== Gallus gallus Uncharacterized protein (ATP5E) [A0A3Q2TXM3] ==

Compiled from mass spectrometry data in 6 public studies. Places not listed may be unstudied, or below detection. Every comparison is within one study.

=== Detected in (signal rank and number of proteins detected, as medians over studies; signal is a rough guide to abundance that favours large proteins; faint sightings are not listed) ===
- liver | rank 310 of 5300 (1 study)
- brain | rank 460 of 6300 (1 study)
- chondrogenic micromass culture | rank 1100 of 5900 (1 study)
- DT40 cells | rank 950 of 4100 (1 study)
- midbrain | rank 1200 of 5800 (1 study)
- bursa of Fabricius (Gallus gallus with Reticuloendotheliosis virus) | rank 2600 of 5600 (1 study)

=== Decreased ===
- day 6 vs day 1 of chondrogenic culture, in chondrogenic micromass cultures from chicken embryonic limb bud chondroprogenitor cells: 1.6× (n=3)